**Chaetomium thermophilum CTHT_0073420 (Sorting nexin-4)**

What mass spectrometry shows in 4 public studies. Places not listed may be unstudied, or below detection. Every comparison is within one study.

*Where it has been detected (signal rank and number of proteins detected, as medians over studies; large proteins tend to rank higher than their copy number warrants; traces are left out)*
mycelium | rank 1500 of 3700 (1 study)
cultured cells | rank 2500 of 5000 (1 study)

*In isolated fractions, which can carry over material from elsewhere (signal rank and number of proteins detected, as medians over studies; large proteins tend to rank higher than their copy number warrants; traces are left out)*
cultured cells, high-molecular-weight SEC fractions | rank 840 of 3000 (1 study)

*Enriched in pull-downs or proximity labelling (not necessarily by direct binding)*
SND3-TwinStrep/CCDC47-FLAG pull-down vs wild-type control pull-down, in anti-FLAG pull-downs from Chaetomium thermophilum membranes: quantified only in SND3/CCDC47 IP (n=4)